**PC P-36:5**

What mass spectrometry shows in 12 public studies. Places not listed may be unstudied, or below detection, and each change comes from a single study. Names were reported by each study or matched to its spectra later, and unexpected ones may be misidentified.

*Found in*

- blood plasma (Homo sapiens)	3 studies
- blood plasma (Mus musculus)	2 studies
- blood plasma (Canis lupus familiaris)	1 study
- MDA-MB-468 cells (Homo sapiens)	1 study
- SKOV3IP1 cells (Homo sapiens)	1 study
- 22Rv1 cells (Homo sapiens)	1 study
- umbilical cord blood plasma (Homo sapiens)	1 study
- cord blood plasma (Homo sapiens)	1 study
- thyroid (Homo sapiens)	1 study
- blood serum (Mus musculus)	1 study
- ear skin (Mus musculus)	1 study

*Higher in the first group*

- blood plasma of fasted adult Beagle dogs in the prednisolone study | prednisolone (3 days) vs before treatment | 1.8-fold (n=8)
- ear skin of mice at 10 weeks of age | Spade vs wild type at 10 weeks | 2.2-fold (n=3)

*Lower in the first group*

- plasma of C57BL/6J mice from Jackson Laboratory | high-fat diet with placebo vs chow diet | 26-fold (n=3)
- plasma of 129S1/SvImJ mice from Jackson Laboratory | high-fat diet with placebo vs chow diet | 13-fold (n=4)
- plasma of 129S6/SvEvTac mice from Taconic Farms | high-fat diet with placebo vs chow diet | 17-fold (n=4)
- blood plasma of fasted adult Beagle dogs in the tetracosactide study | tetracosactide (25 weeks) vs before treatment | 1.8-fold (n=6)
- serum of adult male C57BL/6 mice | high-fat diet vs chow diet, both with plain water | 2.4-fold (n=11)